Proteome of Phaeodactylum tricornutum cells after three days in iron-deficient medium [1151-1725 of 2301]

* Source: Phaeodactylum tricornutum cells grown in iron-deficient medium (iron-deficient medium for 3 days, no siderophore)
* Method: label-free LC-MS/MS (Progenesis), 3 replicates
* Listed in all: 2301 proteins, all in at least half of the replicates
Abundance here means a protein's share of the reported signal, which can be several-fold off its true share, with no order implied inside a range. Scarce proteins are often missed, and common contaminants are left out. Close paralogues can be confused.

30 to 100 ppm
* hypothetical protein PhtrCp016 (118410978)
* 30S ribosomal protein S14 (118410993)
* 50S ribosomal protein L12 (118411000)
* ATP synthase CF0 A chain subunit IV (118411026)
* hypothetical protein PhtrCp077 (118411039)
* preprotein translocase subunit A (118411045)
* hypothetical protein PhtrCp085 (118411047)
* hypothetical protein PhtrCp088 (118411050)
* phenylalanine tRNA synthetase (118411054)
* 50S ribosomal protein L22 (118411064)
* thiamine biosynthesis protein G (118411091)
* predicted protein (219109559)
* predicted protein (219109577)
* predicted protein (219109591)
* regulatory proteasome non-atpase subunit 8 (219109639)
* predicted protein (219109658)
* predicted protein (219109690)
* predicted protein (219109708)
* predicted protein (219109721)
* predicted protein (219109725)
* predicted protein (219109777)
* predicted protein (219109793)
* predicted protein (219109832)
* predicted protein (219109842)
* predicted protein (219109846)
* predicted protein (219109848)
* bifunctional 6-phosphofructo-2-kinase (219109923)
* predicted protein (219109931)
* predicted protein (219109951)
* predicted protein (219109967)
* protein of f-actin capping protein (219109969)
* predicted protein (219109989)
* predicted protein (219110018)
* predicted protein (219110040)
* predicted protein (219110247)
* predicted protein (219110315)
* protein fucoxanthin chlorophyll a/c protein (219110331)
* predicted protein (219110341)
* predicted protein (219110345)
* precursor of protein zeaxanthin epoxidase-like protein (219110367)
* predicted protein (219110373)
* seduheptulose bisphosphatase (219110533)
* predicted protein (219110537)
* anthranilate synthase (219110621)
* predicted protein (219110633)
* predicted protein (219110705)
* predicted protein (219110707)
* predicted protein (219110745)
* predicted protein (219110797)
* predicted protein (219110799)
* predicted protein (219110809)
* predicted protein (219110831)
* predicted protein (219110837)
* predicted protein (219110851)
* predicted protein (219110871)
* predicted protein (219110919)
* mutase superoxide dismutase (219111003)
* predicted protein (219111039)
* predicted protein (219111073)
* predicted protein (219111093)
* predicted protein (219111115)
* predicted protein (219111117)
* predicted protein (219111207)
* predicted protein (219111249)
* predicted protein (219111275)
* predicted protein (219111295)
* predicted protein (219111309)
* predicted protein (219111327)
* predicted protein (219111329)
* predicted protein (219111353)
* predicted protein (219111363)
* predicted protein (219111383)
* predicted protein (219111445)
* predicted protein (219111533)
* predicted protein (219111555)
* predicted protein (219111607)
* predicted protein (219111843)
* predicted protein (219111845)
* predicted protein (219111867)
* predicted protein (219111881)
* predicted protein (219112015)
* predicted protein (219112049)
* predicted protein (219112145)
* predicted protein (219112167)
* predicted protein (219112191)
* predicted protein (219112201)
* predicted protein (219112221)
* predicted protein (219112271)
* predicted protein (219112303)
* chromatin remodeling-related protein (219112395)
* mutase phosphoglucomutase (219112433)
* predicted protein (219112485)
* predicted protein (219112629)
* coumaryl-coa ligase (219112655)
* short-chain dehydrogenase/reductase (219112727)
* predicted protein (219112739)
* predicted protein (219112745)
* predicted protein (219112765)
* predicted protein (219112785)
* predicted protein (219112813)
* vacuolar protein sorting-associated protein 35 (219112851)
* alpha glucosidase II (219112971)
* cytochrome c6, cytochrome c553 (219113109)
* predicted protein (219113189)
* predicted protein (219113219)
* predicted protein (219113239)
* enhanced disease susceptibility 5-like protein (219113305)
* predicted protein (219113411)
* predicted protein (219113447)
* predicted protein (219113497)
* predicted protein (219113521)
* predicted protein (219113563)
* predicted protein (219113567)
* thioredoxin y (219113627)
* predicted protein (219113663)
* predicted protein (219113683)
* predicted protein (219113783)
* predicted protein (219113823)
* predicted protein (219113845)
* predicted protein (219113893)
* predicted protein (219113946)
* acetyl-coenzyme A synthetase (219114004)
* predicted protein (219114077)
* predicted protein (219114083)
* predicted protein (219114169)
* peroxidase domain-containing protein (219114282)
* predicted protein (219114337)
* predicted protein (219114373)
* alcohol dehydrogenase (219114385)
* precursor of synthase DXS 1-deoxy-d-xylulose-5-phosphate synthase (219114431)
* predicted protein (219114435)
* predicted protein (219114457)
* predicted protein (219114461)
* predicted protein (219114473)
* predicted protein (219114475)
* predicted protein (219114512)
* predicted protein (219114581)
* 219114653
* predicted protein (219114727)
* predicted protein (219114799)
* predicted protein (219114829)
* aspartate--ammonia ligase (219114839)
* predicted protein (219114895)
* predicted protein (219114971)
* predicted protein (219115047)
* predicted protein (219115089)
* predicted protein (219115111)
* predicted protein (219115137)
* zeaxanthin epoxidase (219115143)
* predicted protein (219115153)
* precursor of desulfurase cysteine desulfurase IscS (219115155)
* predicted protein (219115189)
* predicted protein (219115191)
* predicted protein (219115219)
* predicted protein (219115283)
* predicted protein (219115341)
* predicted protein (219115361)
* predicted protein (219115387)
* predicted protein (219115399)
* predicted protein (219115457)
* predicted protein (219115483)
* predicted protein (219115499)
* predicted protein (219115513)
* predicted protein (219115555)
* predicted protein (219115579)
* predicted protein (219115615)
* predicted protein (219115637)
* predicted protein (219115641)
* predicted protein (219115651)
* predicted protein (219115685)
* predicted protein (219115691)
* predicted protein (219115697)
* predicted protein (219115848)
* predicted protein (219115856)
* COP9 SigNalosome subunit 6 (219115896)
* alpha subunit of glucosidase (219115930)
* predicted protein (219115976)
* predicted protein (219116000)
* predicted protein (219116020)
* predicted protein (219116042)
* predicted protein (219116072)
* predicted protein (219116080)
* predicted protein (219116186)
* predicted protein (219116242)
* predicted protein (219116308)
* predicted protein (219116316)
* regulatory proteasome non-atpase subunit 2 (219116318)
* predicted protein (219116338)
* predicted protein (219116350)
* predicted protein (219116358)
* predicted protein (219116436)
* predicted protein (219116460)
* predicted protein (219116508)
* peroxisomal 2,4-dienoyl-CoA reductase (219116520)
* predicted protein (219116604)
* predicted protein (219116614)
* predicted protein (219116685)
* predicted protein (219116745)
* predicted protein (219116751)
* predicted protein (219116829)
* predicted protein (219116883)
* dolichyl-phosphate mannosyltransferase (219116887)
* predicted protein (219116919)
* predicted protein (219117041)
* predicted protein (219117057)
* predicted protein (219117097)
* predicted protein (219117107)
* predicted protein (219117129)
* predicted protein (219117131)
* predicted protein (219117203)
* predicted protein (219117245)
* predicted protein (219117289)
* predicted protein (219117311)
* predicted protein (219117325)
* predicted protein (219117377)
* predicted protein (219117387)
* predicted protein (219117433)
* predicted protein (219117443)
* predicted protein (219117507)
* predicted protein (219117519)
* predicted protein (219117550)
* predicted protein (219117556)
* predicted protein (219117560)
* predicted protein (219117581)
* frustulin 5 (219117616)
* predicted protein (219117635)
* predicted protein (219117654)
* predicted protein (219117710)
* predicted protein (219117785)
* predicted protein (219117854)
* predicted protein (219117900)
* predicted protein (219117934)
* heat shock protein Hsp20 (219118055)
* predicted protein (219118144)
* predicted protein (219118211)
* kinase adenylate kinase (219118280)
* predicted protein (219118316)
* predicted protein (219118340)
* predicted protein (219118439)
* predicted protein (219118446)
* predicted protein (219118458)
* predicted protein (219118473)
* formidase (219118517)
* predicted protein (219118525)
* predicted protein (219118625)
* predicted protein (219118660)
* synthase of glutamate synthase (219118705)
* beta-ketoacyl-coa thiolase (219118847)
* predicted protein (219118891)
* malate synthase (219118921)
* zeaxanthin epoxidase (219118943)
* predicted protein (219118947)
* predicted protein (219118963)
* predicted protein (219118969)
* predicted protein (219118993)
* udp-n-acetylglucosamine diphosphorylase (219119007)
* predicted protein (219119009)
* predicted protein (219119029)
* predicted protein (219119053)
* regulatory proteasome non-atpase subunit 12 (219119237)
* predicted protein (219119256)
* predicted protein (219119316)
* predicted protein (219119318)
* predicted protein (219119349)
* predicted protein (219119372)
* methylmalonate semialdhyde dehydrogenase (219119391)
* fumarate hydratase (219119437)
* predicted protein (219119525)
* urea transporter (219119631)
* predicted protein (219119664)
* predicted protein (219119671)
* predicted protein (219119677)
* predicted protein (219119698)
* tocopherol o-methyltransferase (219119704)
* predicted protein (219119835)
* predicted protein (219119858)
* predicted protein (219119931)
* predicted protein (219119999)
* predicted protein (219120054)
* predicted protein (219120071)
* predicted protein (219120246)
* predicted protein (219120253)
* predicted protein (219120327)
* predicted protein (219120354)
* predicted protein (219120404)
* predicted protein (219120531)
* predicted protein (219120635)
* predicted protein (219120646)
* iron carrier (219120671)
* predicted protein (219120727)
* predicted protein (219120767)
* predicted protein (219120791)
* predicted protein (219120879)
* predicted protein (219120895)
* predicted protein (219120933)
* UDP-glucose 4-epimerase (219120947)
* predicted protein (219120955)
* predicted protein (219121029)
* ribulose-1,5-bisphosphate carboxylase/oxygenase small subunit N-methyltransferase I (219121061)
* predicted protein (219121069)
* predicted protein (219121201)
* predicted protein (219121306)
* predicted protein (219121347)
* predicted protein (219121368)
* predicted protein (219121376)
* predicted protein (219121480)
* predicted protein (219121577)
* predicted protein (219121600)
* predicted protein (219121658)
* predicted protein (219121683)
* predicted protein (219121756)
* predicted protein (219121769)
* predicted protein (219121773)
* predicted protein (219121777)
* predicted protein (219121859)
* histone H2A isoform 1 (219122004)
* predicted protein (219122010)
* predicted protein (219122204)
* carboxy-lyase (219122209)
* predicted protein (219122349)
* predicted protein (219122362)
* predicted protein (219122382)
* predicted protein (219122459)
* predicted protein (219122482)
* predicted protein (219122576)
* predicted protein (219122619)
* predicted protein (219122784)
* ascorbate peroxidase (219122832)
* predicted protein (219122864)
* predicted protein (219122903)
* predicted protein (219122905)
* dihydrolipoamide acetyl transferase (219122945)
* predicted protein (219122953)
* predicted protein (219122993)
* predicted protein (219123193)
* predicted protein (219123222)
* predicted protein (219123277)
* predicted protein (219123327)
* predicted protein (219123383)
* predicted protein (219123389)
* predicted protein (219123526)
* predicted protein (219123553)
* 2-oxoglutarate dehydrogenase E1 component (219123641)
* tryptophan synthase, beta chain (219123646)
* predicted protein (219123722)
* predicted protein (219123732)
* predicted protein (219123761)
* predicted protein (219123789)
* predicted protein (219123868)
* predicted protein (219123876)
* predicted protein (219123894)
* predicted protein (219123913)
* predicted protein (219123936)
* predicted protein (219123951)
* bifunctional aspartokinase (219123963)
* predicted protein (219124005)
* predicted protein (219124111)
* predicted protein (219124229)
* predicted protein (219124258)
* predicted protein (219124356)
* predicted protein (219124479)
* predicted protein (219124490)
* predicted protein (219124521)
* metacaspase (219124525)
* predicted protein (219124569)
* predicted protein (219124584)
* predicted protein (219124595)
* frustulin 2 (219124634)
* predicted protein (219124726)
* predicted protein (219124907)
* predicted protein (219124994)
* predicted protein (219125057)
* predicted protein (219125063)
* predicted protein (219125089)
* predicted protein (219125114)
* predicted protein (219125146)
* predicted protein (219125181)
* predicted protein (219125356)
* catalase (219125366)
* predicted protein (219125430)
* predicted protein (219125447)
* predicted protein (219125523)
* predicted protein (219125525)
* predicted protein (219125681)
* predicted protein (219125696)
* predicted protein (219125704)
* predicted protein (219125896)
* predicted protein (219125953)
* predicted protein (219126047)
* predicted protein (219126051)
* predicted protein (219126093)
* selenocysteine lyase (219126168)
* predicted protein (219126193)
* predicted protein (219126197)
* predicted protein (219126235)
* reductase with NAD or NADP as acceptor (219126243)
* predicted protein (219126291)
* predicted protein (219126351)
* predicted protein (219126402)
* predicted protein (219126429)
* predicted protein (219126433)
* predicted protein (219126448)
* predicted protein (219126487)
* aliphatic amidase (219126606)
* predicted protein (219126621)
* predicted protein (219126638)
* predicted protein (219126648)
* predicted protein (219126659)
* predicted protein (219126692)
* predicted protein (219126713)
* predicted protein (219126877)
* predicted protein (219126980)
* l-threonine ammonia-lyase (219127023)
* predicted protein (219127048)
* predicted protein (219127067)
* predicted protein (219127112)
* predicted protein (219127180)
* predicted protein (219127182)
* predicted protein (219127246)
* predicted protein (219127421)
* predicted protein (219127429)
* predicted protein (219127485)
* predicted protein (219127542)
* predicted protein (219127567)
* predicted protein (219127588)
* predicted protein (219127660)
* predicted protein (219127685)
* predicted protein (219127704)
* predicted protein (219127718)
* predicted protein (219127721)
* predicted protein (219127725)
* nucleoside-diphosphate-sugar epimerases-like protein (219127756)
* predicted protein (219127853)
* predicted protein (219127880)
* predicted protein (219127896)
* predicted protein (219127917)
* predicted protein (219128017)
* predicted protein (219128063)
* predicted protein (219128160)
* FeS assembly protein suf (219128225)
* predicted protein (219128283)
* predicted protein (219128296)
* predicted protein (219128390)
* predicted protein (219128463)
* predicted protein (219128475)
* predicted protein (219128513)
* predicted protein (219128521)
* predicted protein (219128572)
* predicted protein (219128580)
* predicted protein (219128582)
* predicted protein (219128599)
* predicted protein (219128630)
* predicted protein (219128634)
* purine permease (219128636)
* predicted protein (219128649)
* predicted protein (219128655)
* predicted protein (219128711)
* predicted protein (219128763)
* predicted protein (219128904)
* predicted protein (219128931)
* predicted protein (219128935)
* predicted protein (219128968)
* predicted protein (219129091)
* high light induced protein 2 (219129112)
* predicted protein (219129123)
* predicted protein (219129133)
* predicted protein (219129146)
* predicted protein (219129231)
* precursor of phosphorylase udp-glucose diphosphorylase (219129244)
* predicted protein (219129246)
* PFP pyrophosphate dependent phosphofructokinase (219129250)
* predicted protein (219129271)
* carboxylase propionyl-coa carboxylase (219129301)
* predicted protein (219129353)
* acyl desaturase (219129371)
* predicted protein (219129378)
* predicted protein (219129453)
* predicted protein (219129470)
* predicted protein (219129480)
* predicted protein (219129493)
* predicted protein (219129551)
* predicted protein (219129583)
* pap-fibrillin-ii (219129627)
* predicted protein (219129664)
* predicted protein (219129798)
* predicted protein (219129929)
* predicted protein (219129981)
* predicted protein (219130071)
* predicted protein (219130127)
* predicted protein (219130142)
* predicted protein (219130181)
* predicted protein (219130227)
* predicted protein (219130256)
* glutaredoxin (219130267)
* predicted protein (219130273)
* predicted protein (219130307)
* predicted protein (219130346)
* predicted protein (219130370)
* hydratase enyol-coa hydratase (219130418)
* predicted protein (219130434)
* predicted protein (219130457)
* predicted protein (219130480)
* glutaminyl-trna synthetase (219130484)
* predicted protein (219130509)
* STT3 subunit-like protein (219130538)
* predicted protein (219130580)
* predicted protein (219130628)
* predicted protein (219130659)
* predicted protein (219130736)
* predicted protein (219130903)
* myosin D (239925811)
* uridine-5-monophosphate synthase (254002721)
* de-ubiquitinating enzyme (301070478)
* rps10 gene product (mitochondrion) (383930527)
* rpl5 gene product (mitochondrion) (383930536)
* rps19 gene product (mitochondrion) (383930541)

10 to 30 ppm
* chloroplast 1-deoxy-D-xylulose 5-phosphate reductoisomerase precursor (115381250)
* predicted protein (219110495)
* predicted protein (219110931)
* predicted protein (219111013)
* predicted protein (219111805)
* predicted protein (219113591)
* predicted protein (219113613)
* predicted protein (219114767)
* predicted protein (219115199)
* predicted protein (219115389)
* P5, P type ATPase (219115725)
* predicted protein (219116252)
* predicted protein (219116398)
* predicted protein (219116677)
* predicted protein (219116791)
* predicted protein (219116869)
* predicted protein (219116885)
* carotenoid isomerase (219116899)
* predicted protein (219116903)
* ribokinase (219117429)
* predicted protein (219119243)
* predicted protein (219119247)
* predicted protein (219119464)
* predicted protein (219119582)
* predicted protein (219119689)
* predicted protein (219119791)
* predicted protein (219120228)
* predicted protein (219120240)
* predicted protein (219120577)
* predicted protein (219120700)
* predicted protein (219121144)
* predicted protein (219121856)
* predicted protein (219122882)
* predicted protein (219123083)
* predicted protein (219123183)
* predicted protein (219123478)
* CULlin protein 1 (219124703)
* predicted protein (219125397)
* predicted protein (219125465)
* predicted protein (219125779)
* predicted protein (219125824)
* predicted protein (219126245)
* predicted protein (219126452)
* predicted protein (219126550)
* predicted protein (219126721)
* predicted protein (219126750)
* predicted protein (219127398)
* predicted protein (219127431)
* predicted protein (219128484)
* histone deacetylase 1 isoform (219128670)
* predicted protein (219128795)
* predicted protein (219129606)
* predicted protein (219130269)
* predicted protein (219130358)
* predicted protein (219130763)
* predicted protein (219130833)
* myosin B (239925807)
* nad2 gene product (mitochondrion) (383930518)
* rps11 gene product (mitochondrion) (383930539)